# Arabidopsis thaliana At5g22020 – At5g22020 [AT5G22020]

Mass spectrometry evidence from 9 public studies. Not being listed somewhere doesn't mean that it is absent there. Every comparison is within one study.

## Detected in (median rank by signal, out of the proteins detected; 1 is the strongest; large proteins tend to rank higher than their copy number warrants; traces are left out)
* mature pollen | #2400 of 3700 (1 study)
* root | #3500 of 6600 (3 studies, 2300 to 5200)
* whole plant | #5400 of 10000 (1 study)
* seed | #5000 of 7800 (1 study)

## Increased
* 24 h white light vs 0 h (etiolated) [whole seedlings of Arabidopsis thaliana Col-0 grown 3 days in the dark]: 2.5-fold (n=3)
* 72 h white light vs 0 h (etiolated) [whole seedlings of Arabidopsis thaliana Col-0 grown 3 days in the dark]: 2.9-fold (n=3)
* 96 h white light vs 0 h (etiolated) [whole seedlings of Arabidopsis thaliana Col-0 grown 3 days in the dark]: 2.4-fold (n=3)
* bpg2 mutant with heterozygous uS10c deletion vs wild type [3-day-old Arabidopsis thaliana seedlings]: 3.1-fold (n=3)
* 150 mM NaCl for 2 days vs untreated, in Col-0 [seedlings of Arabidopsis thaliana Col-0]: 2.1-fold (n=3)